# Winged helix-turn-helix domain-containing protein (CELE_H14E04.2), Caenorhabditis elegans

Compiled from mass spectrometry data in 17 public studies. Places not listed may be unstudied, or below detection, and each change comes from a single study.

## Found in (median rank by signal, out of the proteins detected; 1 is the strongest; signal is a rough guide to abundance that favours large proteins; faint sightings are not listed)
  whole animal [rank 1800 of 5000 (3 studies, 1700 to 2100)]
  whole organism [rank 1900 of 4500 (5 studies, 1700 to 2500)]
  young adult [rank 2200 of 5200 (2 studies, 1600 to 2800)]
  gonad [rank 1600 of 2500 (1 study)]
  whole body [rank 2800 of 5100 (4 studies, 2100 to 2900)]

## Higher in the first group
  adult day 10 vs adult day 1 — single whole adult Caenorhabditis elegans worms — 1.8x (n=10)
  adult day 10 vs adult day 5 — single whole adult Caenorhabditis elegans worms — 1.9x (n=10)
  added Sip1 vs no added chaperone — insoluble fraction of lysate from non-synchronized hsp-17 deletion Caenorhabditis elegans heated at 37 °C — 2.3x (n=4)

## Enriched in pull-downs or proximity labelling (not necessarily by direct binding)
  anti-Lys48-linked polyubiquitin IP vs anti-FLAG control IP — immunoprecipitates from wild-type Caenorhabditis elegans at day 5 of adulthood — quantified only in K48 polyUb IP (n=3)
  Hsp16.2 pull-down vs pre-immune serum control, at 20 °C — antiserum co-immunoprecipitations from lysate of mixed-stage Caenorhabditis elegans worms — quantified only in Hsp16.2 20 °C (n=3)

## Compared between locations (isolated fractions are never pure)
  gonad vs intestine, tissue pooled from five worms — Caenorhabditis elegans — quantified only in gonad, 5 worms (n=4)